== Macaca fascicularis ATOX1 Antioxidant 1 copper chaperone ==

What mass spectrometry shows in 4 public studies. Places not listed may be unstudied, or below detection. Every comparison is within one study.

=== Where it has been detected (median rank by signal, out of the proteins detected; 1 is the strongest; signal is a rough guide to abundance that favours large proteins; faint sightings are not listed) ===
- spinal cord; rank 1100 of 5200 (1 study)
- cerebral cortex; rank 1200 of 5300 (1 study)
- liver; rank 1400 of 4300 (1 study)
- sperm; rank 890 of 1500 (1 study)

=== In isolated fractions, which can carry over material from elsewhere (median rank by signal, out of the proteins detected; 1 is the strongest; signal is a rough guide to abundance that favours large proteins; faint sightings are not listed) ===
- cerebral cortex, synaptosomes; rank 1900 of 7900 (1 study)